# CL 68:4

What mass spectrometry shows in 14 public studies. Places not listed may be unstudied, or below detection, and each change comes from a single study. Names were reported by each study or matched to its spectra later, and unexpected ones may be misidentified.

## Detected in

• Huh-7 Lok cells (Homo sapiens): 2 studies
• eggs (Aedes albopictus): 1 study
• Huh7 cells (Homo sapiens): 1 study
• GSC 8-11 cells (Homo sapiens): 1 study
• BT-549 cells (Homo sapiens): 1 study
• A375 cells (Homo sapiens): 1 study
• RCC4 cells (Homo sapiens): 1 study
• cerebral cortex (Mus musculus): 1 study
• liver (Mus musculus): 1 study
• skeletal muscle (Mus musculus): 1 study
• RAW264.7 cells (Mus musculus): 1 study
• kidney (Mus musculus): 1 study
• retina (Mus musculus): 1 study
• inguinal adipose tissue (Mus musculus): 1 study
• perigonadal adipose tissue (Mus musculus): 1 study
• cultured cells (Mycoplasma mycoides): 1 study
• cultured cells (Streptococcus pyogenes): 1 study

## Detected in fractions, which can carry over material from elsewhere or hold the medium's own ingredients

• RAW264.7 cells, mitochondria (Mus musculus): 1 study
• RAW264.7 cells, nucleus (Mus musculus): 1 study
• RAW264.7 cells, plasma membrane (Mus musculus): 1 study

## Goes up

• femoral muscle of male C57BL/6J mice | aged (112 weeks) vs young (8 weeks) | 1.6× (n=5)

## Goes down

• human A375 melanoma cells | vemurafenib-resistant vs parental | 1.8× (n=4)
• cerebral cortex of male C57BL/6J mice | aged (112 weeks) vs young (8 weeks) | 6.9× (n=5)
• Streptococcus pyogenes M28PF1 cultures in THY medium | FabT mutant vs wild type, grown in THY | 2.1× (n=4)